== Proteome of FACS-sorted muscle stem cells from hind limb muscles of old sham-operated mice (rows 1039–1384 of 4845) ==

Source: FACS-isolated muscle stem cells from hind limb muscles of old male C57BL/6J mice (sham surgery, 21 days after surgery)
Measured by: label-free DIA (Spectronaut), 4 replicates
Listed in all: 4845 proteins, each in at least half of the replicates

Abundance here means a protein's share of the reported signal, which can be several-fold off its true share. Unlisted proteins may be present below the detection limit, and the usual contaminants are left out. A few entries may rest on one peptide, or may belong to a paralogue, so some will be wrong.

Clec16a (Protein CLEC16A)	160 ppm
Eif3a (Eukaryotic translation initiation factor 3 subunit A)	160 ppm
Tmx1 (Thioredoxin-related transmembrane protein 1)	160 ppm
Eri3 (ERI1 exoribonuclease 3)	160 ppm, seen in 3 of 4
Tpt1 (Translationally-controlled tumor protein)	160 ppm
Nampt (Nicotinamide phosphoribosyltransferase)	160 ppm
Lpp (Lipoma-preferred partner homolog)	160 ppm
Arpc2 (Actin-related protein 2/3 complex subunit 2)	160 ppm
Rhog (Rho-related GTP-binding protein RhoG)	160 ppm
Rab10 (Ras-related protein Rab-10)	160 ppm
Lsm8 (U6 snRNA-associated Sm-like protein LSm8)	160 ppm
Eprs1 (Bifunctional glutamate/proline--tRNA ligase)	160 ppm
Lrpap1 (Alpha-2-macroglobulin receptor-associated protein)	160 ppm
Srsf6 (Serine/arginine-rich splicing factor 6)	160 ppm
Psmc3 (26S proteasome regulatory subunit 6A)	160 ppm
Vps29 (Vacuolar protein sorting-associated protein 29)	160 ppm
Ech1 (Delta(3,5)-Delta(2,4)-dienoyl-CoA isomerase, mitochondrial)	160 ppm
Swap70 (Switch-associated protein 70)	160 ppm
Ahsa1 (Activator of 90 kDa heat shock protein ATPase homolog 1)	160 ppm
Ctbp1 (C-terminal-binding protein 1)	160 ppm
Mlh1 (DNA mismatch repair protein Mlh1)	160 ppm, seen in 3 of 4
Ndufb4 (NADH dehydrogenase [ubiquinone] 1 beta subcomplex subunit 4)	160 ppm
Snrpb2 (U2 small nuclear ribonucleoprotein B'')	160 ppm
Polr2e (DNA-directed RNA polymerases I, II, and III subunit RPABC1)	160 ppm
Cct2 (T-complex protein 1 subunit beta)	160 ppm
Ppa2 (Inorganic pyrophosphatase 2, mitochondrial)	160 ppm
Tmed10 (Transmembrane emp24 domain-containing protein 10)	160 ppm
Ndufs5 (NADH dehydrogenase [ubiquinone] iron-sulfur protein 5)	160 ppm
Snta1 (Alpha-1-syntrophin)	160 ppm
Eif2s3y (Eukaryotic translation initiation factor 2 subunit 3, Y-linked)	160 ppm
Phpt1 (14 kDa phosphohistidine phosphatase)	160 ppm
Igf2r (Cation-independent mannose-6-phosphate receptor)	160 ppm
Asph (Aspartyl/asparaginyl beta-hydroxylase)	160 ppm
Tubb3 (Tubulin beta-3 chain)	160 ppm
Prkar2a (cAMP-dependent protein kinase type II-alpha regulatory subunit)	160 ppm
Capns1 (Calpain small subunit 1)	160 ppm
Tsn (Translin)	160 ppm
Twf1 (Twinfilin-1)	160 ppm
Eif3b (Eukaryotic translation initiation factor 3 subunit B)	160 ppm
Cbr3 (Carbonyl reductase [NADPH] 3)	160 ppm
Uqcrh (Cytochrome b-c1 complex subunit 6, mitochondrial)	160 ppm
Ctnnd1 (Catenin delta-1)	160 ppm
Ndufa12 (NADH dehydrogenase [ubiquinone] 1 alpha subcomplex subunit 12)	160 ppm
Snrpg (Small nuclear ribonucleoprotein G)	160 ppm
Cct4 (T-complex protein 1 subunit delta)	160 ppm
Actn3 (Alpha-actinin-3)	160 ppm
Psmb1 (Proteasome subunit beta type-1)	160 ppm
Myof (Myoferlin)	160 ppm
Hmgn3 (High mobility group nucleosome-binding domain-containing protein 3)	160 ppm
Tfam (Transcription factor A, mitochondrial)	160 ppm
Serbp1 (SERPINE1 mRNA-binding protein 1)	150 ppm
Ptgr3 (Prostaglandin reductase-3)	150 ppm
Ndufa6 (NADH dehydrogenase [ubiquinone] 1 alpha subcomplex subunit 6)	150 ppm
Dnaja2 (DnaJ homolog subfamily A member 2)	150 ppm
Wars1 (Tryptophan--tRNA ligase, cytoplasmic)	150 ppm
Snx18 (Sorting nexin-18)	150 ppm
Hnrnpll (Heterogeneous nuclear ribonucleoprotein L-like)	150 ppm
Fkbp4 (Peptidyl-prolyl cis-trans isomerase FKBP4)	150 ppm
Cacna2d1 (Voltage-dependent calcium channel subunit alpha-2/delta-1)	150 ppm
Hook3 (Protein Hook homolog 3)	150 ppm
Hyou1 (Hypoxia up-regulated protein 1)	150 ppm
Mtdh (Protein LYRIC)	150 ppm
Usp14 (Ubiquitin carboxyl-terminal hydrolase 14)	150 ppm
Nedd4 (E3 ubiquitin-protein ligase NEDD4)	150 ppm
Ppp1cc (Serine/threonine-protein phosphatase PP1-gamma catalytic subunit)	150 ppm
Blmh (Bleomycin hydrolase)	150 ppm
Prep (Prolyl endopeptidase)	150 ppm
Eif3c (Eukaryotic translation initiation factor 3 subunit C)	150 ppm
Dguok (Deoxyguanosine kinase, mitochondrial)	150 ppm
Lin7a (Protein lin-7 homolog A)	150 ppm
Sfxn1 (Sideroflexin-1)	150 ppm
Cbx5 (Chromobox protein homolog 5)	150 ppm
Dnajc3 (DnaJ homolog subfamily C member 3)	150 ppm
Akap9 (A-kinase anchor protein 9)	150 ppm
Tor1aip1 (Torsin-1A-interacting protein 1)	150 ppm
Tmod2 (Tropomodulin-2)	150 ppm
Ppa1 (Inorganic pyrophosphatase)	150 ppm
Psmd12 (26S proteasome non-ATPase regulatory subunit 12)	150 ppm
Gnao1 (Guanine nucleotide-binding protein G(o) subunit alpha)	150 ppm
Vps26a (Vacuolar protein sorting-associated protein 26A)	150 ppm
Snx1 (Sorting nexin-1)	150 ppm
Grb2 (Growth factor receptor-bound protein 2)	150 ppm
Nudt3 (Diphosphoinositol polyphosphate phosphohydrolase 1)	150 ppm
Csnk2a1 (Casein kinase II subunit alpha)	150 ppm
Hps4 (BLOC-3 complex member HPS4)	150 ppm
Psmd3 (26S proteasome non-ATPase regulatory subunit 3)	150 ppm
Kdm5a (Lysine-specific demethylase 5A)	150 ppm
Esyt2 (Extended synaptotagmin-2)	150 ppm
Klc2 (Kinesin light chain 2)	150 ppm
Gls (Glutaminase kidney isoform, mitochondrial)	150 ppm
Nup93 (Nuclear pore complex protein Nup93)	150 ppm
Capza2 (F-actin-capping protein subunit alpha-2)	150 ppm
Ubtf (Nucleolar transcription factor 1)	150 ppm
Ybx1 (Y-box-binding protein 1)	150 ppm
Ppp1r14a (Protein phosphatase 1 regulatory subunit 14A)	150 ppm
Timm9 (Mitochondrial import inner membrane translocase subunit Tim9)	150 ppm
Frg1 (Protein FRG1)	150 ppm
Mbnl1 (Muscleblind-like protein 1)	150 ppm
Tmed4 (Transmembrane emp24 domain-containing protein 4)	150 ppm
Rab1b (Ras-related protein Rab-1B)	150 ppm
Col6a2 (Collagen alpha-2(VI) chain)	150 ppm
Sun1 (SUN domain-containing protein 1)	150 ppm
Plxnd1 (Plexin-D1)	150 ppm
Rrbp1 (Ribosome-binding protein 1)	150 ppm
Hdgfl2 (Hepatoma-derived growth factor-related protein 2)	150 ppm
Rabep2 (Rab GTPase-binding effector protein 2)	150 ppm
Clasrp (CLK4-associating serine/arginine rich protein)	150 ppm
Trappc3 (Trafficking protein particle complex subunit 3)	150 ppm
Eif3i (Eukaryotic translation initiation factor 3 subunit I)	150 ppm
Rps27l (Small ribosomal subunit protein eS27-like)	150 ppm
Sf3b6 (Splicing factor 3B subunit 6)	150 ppm
Dync1li1 (Cytoplasmic dynein 1 light intermediate chain 1)	150 ppm
Pdxk (Pyridoxal kinase)	150 ppm
Psma2 (Proteasome subunit alpha type-2)	150 ppm
Kif5b (Kinesin-1 heavy chain)	150 ppm
Wdr5 (WD repeat-containing protein 5)	140 ppm
Oxsr1 (Serine/threonine-protein kinase OSR1)	140 ppm
Snx3 (Sorting nexin-3)	140 ppm
Clint1 (Clathrin interactor 1)	140 ppm
Procr (Endothelial protein C receptor)	140 ppm
Cuta (Protein CutA)	140 ppm
Cmpk1 (UMP-CMP kinase)	140 ppm
Ddx42 (ATP-dependent RNA helicase DDX42)	140 ppm
Aldh9a1 (4-trimethylaminobutyraldehyde dehydrogenase)	140 ppm
Eif1/Eif1b (Eukaryotic translation initiation factor 1)	140 ppm
Dpm1 (Dolichol-phosphate mannosyltransferase subunit 1)	140 ppm
Ublcp1 (Ubiquitin-like domain-containing CTD phosphatase 1)	140 ppm
Pcna (Proliferating cell nuclear antigen)	140 ppm
Eif3h (Eukaryotic translation initiation factor 3 subunit H)	140 ppm
Huwe1 (E3 ubiquitin-protein ligase HUWE1)	140 ppm
Gstt2 (Glutathione S-transferase theta-2)	140 ppm
Psmc1 (26S proteasome regulatory subunit 4)	140 ppm
Arf4 (ADP-ribosylation factor 4)	140 ppm
Fgf2 (Fibroblast growth factor 2)	140 ppm
Prpf40a (Pre-mRNA-processing factor 40 homolog A)	140 ppm
Acot13 (Acyl-coenzyme A thioesterase 13)	140 ppm
Psmb2 (Proteasome subunit beta type-2)	140 ppm
Cyp2d11 (Cytochrome P450 2D11)	140 ppm
Dhx15 (ATP-dependent RNA helicase DHX15)	140 ppm
Rps10 (Small ribosomal subunit protein eS10)	140 ppm
Gmps (GMP synthase [glutamine-hydrolyzing])	140 ppm
Psmd14 (26S proteasome non-ATPase regulatory subunit 14)	140 ppm
Cnot1 (CCR4-NOT transcription complex subunit 1)	140 ppm
Mat2b (Methionine adenosyltransferase 2 subunit beta)	140 ppm
Rcn2 (Reticulocalbin-2)	140 ppm
Dcps (m7GpppX diphosphatase)	140 ppm
Vrk1 (Serine/threonine-protein kinase VRK1)	140 ppm
Gbe1 (1,4-alpha-glucan-branching enzyme)	140 ppm
Mpst (3-mercaptopyruvate sulfurtransferase)	140 ppm
Galk1 (Galactokinase)	140 ppm
Pax7 (Paired box protein Pax-7)	140 ppm
Magt1 (Dolichyl-diphosphooligosaccharide--protein glycosyltransferase subunit MAGT1)	140 ppm
mt-Nd2 (NADH-ubiquinone oxidoreductase chain 2)	140 ppm
Dnajc9 (DnaJ homolog subfamily C member 9)	140 ppm
Tomm70 (Mitochondrial import receptor subunit TOM70)	140 ppm
Abat (4-aminobutyrate aminotransferase, mitochondrial)	140 ppm
Psmd6 (26S proteasome non-ATPase regulatory subunit 6)	140 ppm
Txnrd1 (Thioredoxin reductase 1, cytoplasmic)	140 ppm
Snrpe (Small nuclear ribonucleoprotein E)	140 ppm
Ddx1 (ATP-dependent RNA helicase DDX1)	140 ppm
Yars1 (Tyrosine--tRNA ligase, cytoplasmic)	140 ppm
Xpo1 (Exportin-1)	140 ppm
Sspn (Sarcospan)	140 ppm
Hmgcl (Hydroxymethylglutaryl-CoA lyase, mitochondrial)	140 ppm
Camk2d (Calcium/calmodulin-dependent protein kinase type II subunit delta)	140 ppm
Trip10 (Cdc42-interacting protein 4)	140 ppm
Tma7 (Translation machinery-associated protein 7)	140 ppm
Col4a1 (Collagen alpha-1(IV) chain)	140 ppm
Kpnb1 (Importin subunit beta-1)	140 ppm
Smu1 (WD40 repeat-containing protein SMU1)	140 ppm
Pds5b (Sister chromatid cohesion protein PDS5 homolog B)	140 ppm
Coq9 (Ubiquinone biosynthesis protein COQ9, mitochondrial)	140 ppm
Lama4 (Laminin subunit alpha-4)	140 ppm
Dr1 (Protein Dr1)	140 ppm
Mthfd1 (C-1-tetrahydrofolate synthase, cytoplasmic)	140 ppm
Crk (Adapter molecule crk)	140 ppm
Rrp9 (U3 small nucleolar RNA-interacting protein 2)	140 ppm
Acaa1a (3-ketoacyl-CoA thiolase A, peroxisomal)	140 ppm
Ak2 (Adenylate kinase 2, mitochondrial)	140 ppm
Sgpl1 (Sphingosine-1-phosphate lyase 1)	140 ppm
Ctsb (Cathepsin B)	140 ppm
Sh3gl1 (Endophilin-A2)	140 ppm
Ltn1 (E3 ubiquitin-protein ligase listerin)	140 ppm
Rangap1 (Ran GTPase-activating protein 1)	140 ppm
Arf6 (ADP-ribosylation factor 6)	140 ppm
Eif3j1/Eif3j2 (Eukaryotic translation initiation factor 3 subunit J-A)	140 ppm
Fah (Fumarylacetoacetase)	140 ppm
Pdlim7 (PDZ and LIM domain protein 7)	130 ppm
Crat (Carnitine O-acetyltransferase)	130 ppm
Acad8 (Isobutyryl-CoA dehydrogenase, mitochondrial)	130 ppm
Smarcc2 (SWI/SNF complex subunit SMARCC2)	130 ppm
Sart3 (Spliceosome associated factor 3, U4/U6 recycling protein)	130 ppm
Metap2 (Methionine aminopeptidase 2)	130 ppm
Polr2b (DNA-directed RNA polymerase II subunit RPB2)	130 ppm
Apoo (MICOS complex subunit Mic26)	130 ppm
Zhx3 (Zinc fingers and homeoboxes protein 3)	130 ppm
Gng11 (Guanine nucleotide-binding protein G(I)/G(S)/G(O) subunit gamma-11)	130 ppm
Farsb (Phenylalanine--tRNA ligase beta subunit)	130 ppm
Caprin1 (Caprin-1)	130 ppm
Cyfip1 (Cytoplasmic FMR1-interacting protein 1)	130 ppm
Clpp (ATP-dependent Clp protease proteolytic subunit, mitochondrial)	130 ppm
Rab14 (Ras-related protein Rab-14)	130 ppm
Rtn2 (Reticulon-2)	130 ppm
Lypla1 (Acyl-protein thioesterase 1)	130 ppm
Kpna1 (Importin subunit alpha-5)	130 ppm
Slc44a2 (Choline transporter-like protein 2)	130 ppm
Ndufs7 (NADH dehydrogenase [ubiquinone] iron-sulfur protein 7, mitochondrial)	130 ppm
Gars1 (Glycine--tRNA ligase)	130 ppm
Tubb4a (Tubulin beta-4A chain)	130 ppm
Yy1 (Transcriptional repressor protein YY1)	130 ppm
Copb1 (Coatomer subunit beta)	130 ppm
Znf830 (Zinc finger protein 830)	130 ppm
Mlec (Malectin)	130 ppm
Tm9sf3 (Transmembrane 9 superfamily member 3)	130 ppm
Ppp1r7 (Protein phosphatase 1 regulatory subunit 7)	130 ppm
Snrnp200 (U5 small nuclear ribonucleoprotein 200 kDa helicase)	130 ppm
Cp (Ceruloplasmin)	130 ppm
Adprs (ADP-ribosylhydrolase ARH3)	130 ppm
Dsp (Desmoplakin)	130 ppm
Nomo1 (BOS complex subunit NOMO1)	130 ppm
Cul5 (Cullin-5)	130 ppm
Chkb (Choline/ethanolamine kinase)	130 ppm
Cox4i2 (Cytochrome c oxidase subunit 4 isoform 2, mitochondrial)	130 ppm
Psma5 (Proteasome subunit alpha type-5)	130 ppm
Fscn1 (Fascin)	130 ppm
Cpne1 (Copine-1)	130 ppm
Tmod3 (Tropomodulin-3)	130 ppm
Eif2s2 (Eukaryotic translation initiation factor 2 subunit 2)	130 ppm
Cd81 (CD81 antigen)	130 ppm
Rps24 (Small ribosomal subunit protein eS24)	130 ppm
Lmod1 (Leiomodin-1)	130 ppm
Tst (Thiosulfate sulfurtransferase)	130 ppm
Hmgn5 (High mobility group nucleosome-binding domain-containing protein 5)	130 ppm
Acads (Short-chain specific acyl-CoA dehydrogenase, mitochondrial)	130 ppm
Psmd1 (26S proteasome non-ATPase regulatory subunit 1)	130 ppm
Ist1 (IST1 homolog)	130 ppm
Ptk2 (Focal adhesion kinase 1)	130 ppm
Sec61a1 (Protein transport protein Sec61 subunit alpha isoform 1)	130 ppm
Stim1 (Stromal interaction molecule 1)	130 ppm
Nop10 (H/ACA ribonucleoprotein complex subunit 3)	130 ppm
Atp1b2 (Sodium/potassium-transporting ATPase subunit beta-2)	130 ppm
Palm (Paralemmin-1)	130 ppm
Akr7a2 (Aflatoxin B1 aldehyde reductase member 2)	130 ppm
Thyn1 (Thymocyte nuclear protein 1)	130 ppm
Coq8a (Atypical kinase COQ8A, mitochondrial)	130 ppm
Erh (Enhancer of rudimentary homolog)	130 ppm
Dad1 (Dolichyl-diphosphooligosaccharide--protein glycosyltransferase subunit DAD1)	130 ppm
Rprd1b (Regulation of nuclear pre-mRNA domain-containing protein 1B)	130 ppm
Ca2 (Carbonic anhydrase 2)	130 ppm
Plbd1 (Phospholipase B-like 1)	130 ppm
Lsm2 (U6 snRNA-associated Sm-like protein LSm2)	130 ppm
Snrpa (U1 small nuclear ribonucleoprotein A)	130 ppm
Thumpd1 (THUMP domain-containing protein 1)	130 ppm
Lyz1 (Lysozyme C-1)	130 ppm
Ube2m (NEDD8-conjugating enzyme Ubc12)	130 ppm
Ugp2 (UTP--glucose-1-phosphate uridylyltransferase)	130 ppm
Prkg1 (cGMP-dependent protein kinase 1)	130 ppm
Cox7a1 (Cytochrome c oxidase subunit 7A1, mitochondrial)	130 ppm
Sorbs1 (Sorbin and SH3 domain-containing protein 1)	130 ppm
Dync1li2 (Cytoplasmic dynein 1 light intermediate chain 2)	130 ppm
Ptgr2 (Prostaglandin reductase 2)	130 ppm
Vwa5a (von Willebrand factor A domain-containing protein 5A)	130 ppm
Ube2d3/Ube2d2 (Ubiquitin-conjugating enzyme E2 D3)	130 ppm
Plp2 (Proteolipid protein 2)	130 ppm
Gtf2i (General transcription factor II-I)	130 ppm
Palld (Palladin)	130 ppm
Cstb (Cystatin-B)	130 ppm
Lima1 (LIM domain and actin-binding protein 1)	130 ppm
Znf512 (Zinc finger protein 512)	130 ppm
Bphl (Serine hydrolase BPHL)	130 ppm
Rps6ka3 (Ribosomal protein S6 kinase alpha-3)	130 ppm
Mthfd1l (Monofunctional C1-tetrahydrofolate synthase, mitochondrial)	130 ppm
Spcs1 (Signal peptidase complex subunit 1)	130 ppm
Srrm2 (Serine/arginine repetitive matrix protein 2)	130 ppm
Pes1 (Pescadillo homolog)	130 ppm
RtcA (RNA 3'-terminal phosphate cyclase)	130 ppm
Pdap1 (28 kDa heat- and acid-stable phosphoprotein)	130 ppm
Pmp2 (Myelin P2 protein)	120 ppm
Nfyb (Nuclear transcription factor Y subunit beta)	120 ppm
Glipr2 (Golgi-associated plant pathogenesis-related protein 1)	120 ppm
Nsdhl (Sterol-4-alpha-carboxylate 3-dehydrogenase, decarboxylating)	120 ppm
Nit2 (Omega-amidase NIT2)	120 ppm
Eif3g (Eukaryotic translation initiation factor 3 subunit G)	120 ppm
Erap1 (Endoplasmic reticulum aminopeptidase 1)	120 ppm
Samm50 (Sorting and assembly machinery component 50 homolog)	120 ppm
Abcc9 (ATP-binding cassette sub-family C member 9)	120 ppm
Eif1ax (Eukaryotic translation initiation factor 1A, X-chromosomal)	120 ppm
Cisd2 (CDGSH iron-sulfur domain-containing protein 2)	120 ppm
Stt3b (Dolichyl-diphosphooligosaccharide--protein glycosyltransferase subunit STT3B)	120 ppm
Nme1 (Nucleoside diphosphate kinase A)	120 ppm
Derl1 (Derlin-1)	120 ppm
Rad50 (DNA repair protein RAD50)	120 ppm
Prpf31 (U4/U6 small nuclear ribonucleoprotein Prp31)	120 ppm
Cox17 (Cytochrome c oxidase copper chaperone)	120 ppm
Xrcc5 (X-ray repair cross-complementing protein 5)	120 ppm
B2m (Beta-2-microglobulin)	120 ppm
Psmc5 (26S proteasome regulatory subunit 8)	120 ppm
Ncald (Neurocalcin-delta)	120 ppm
Lamp1 (Lysosome-associated membrane glycoprotein 1)	120 ppm
Ndufb7 (NADH dehydrogenase [ubiquinone] 1 beta subcomplex subunit 7)	120 ppm
Ranbp3 (Ran-binding protein 3)	120 ppm
Vasp (Vasodilator-stimulated phosphoprotein)	120 ppm
Glg1 (Golgi apparatus protein 1)	120 ppm
Psme2 (Proteasome activator complex subunit 2)	120 ppm
Nudc (Nuclear migration protein nudC)	120 ppm
Atp5mj (ATP synthase F(0) complex subunit j, mitochondrial)	120 ppm
Jpt1 (Jupiter microtubule associated homolog 1)	120 ppm
Mat1a (S-adenosylmethionine synthase isoform type-1)	120 ppm
Abi1 (Abl interactor 1)	120 ppm
Psmd5 (26S proteasome non-ATPase regulatory subunit 5)	120 ppm
Prpf6 (Pre-mRNA-processing factor 6)	120 ppm
Srrm1 (Serine/arginine repetitive matrix protein 1)	120 ppm
Me2 (NAD-dependent malic enzyme, mitochondrial)	120 ppm
Cnbp (CCHC-type zinc finger nucleic acid binding protein)	120 ppm
Rem1 (GTP-binding protein REM 1)	120 ppm
Cops5 (COP9 signalosome complex subunit 5)	120 ppm
Picalm (Phosphatidylinositol-binding clathrin assembly protein)	120 ppm
Dync1i2 (Cytoplasmic dynein 1 intermediate chain 2)	120 ppm
Comt (Catechol O-methyltransferase)	120 ppm
Gmfb (Glia maturation factor beta)	120 ppm
Mrpl12 (Large ribosomal subunit protein bL12m)	120 ppm
Rcn3 (Reticulocalbin-3)	120 ppm
Usp39 (Ubiquitin carboxyl-terminal hydrolase 39)	120 ppm
Csk (Tyrosine-protein kinase CSK)	120 ppm
Acp6 (Lysophosphatidic acid phosphatase type 6)	120 ppm
Gnb3 (Guanine nucleotide-binding protein G(I)/G(S)/G(T) subunit beta-3)	120 ppm
Eif3d (Eukaryotic translation initiation factor 3 subunit D)	120 ppm
Ndufb9 (NADH dehydrogenase [ubiquinone] 1 beta subcomplex subunit 9)	120 ppm
Glod4 (Glyoxalase domain-containing protein 4)	120 ppm
Dnm1l (Dynamin-1-like protein)	120 ppm
Pspc1 (Paraspeckle component 1)	120 ppm
Sec22b (Vesicle-trafficking protein SEC22b)	120 ppm
Ndufa5 (NADH dehydrogenase [ubiquinone] 1 alpha subcomplex subunit 5)	120 ppm
Atp6v1b2 (V-type proton ATPase subunit B, brain isoform)	120 ppm
Safb (Scaffold attachment factor B1)	120 ppm
Mpp1 (55 kDa erythrocyte membrane protein)	120 ppm
Myef2 (Myelin expression factor 2)	120 ppm
Gng5 (Guanine nucleotide-binding protein G(I)/G(S)/G(O) subunit gamma-5)	120 ppm
Snw1 (SNW domain-containing protein 1)	120 ppm
Tmx4 (Thioredoxin-related transmembrane protein 4)	120 ppm
Mycbp2 (E3 ubiquitin-protein ligase MYCBP2)	120 ppm
Mogs (Mannosyl-oligosaccharide glucosidase)	120 ppm
Hars1 (Histidine--tRNA ligase, cytoplasmic)	120 ppm
Rab8a (Ras-related protein Rab-8A)	120 ppm
Mccc2 (Methylcrotonoyl-CoA carboxylase beta chain, mitochondrial)	120 ppm
Pitpnb (Phosphatidylinositol transfer protein beta isoform)	120 ppm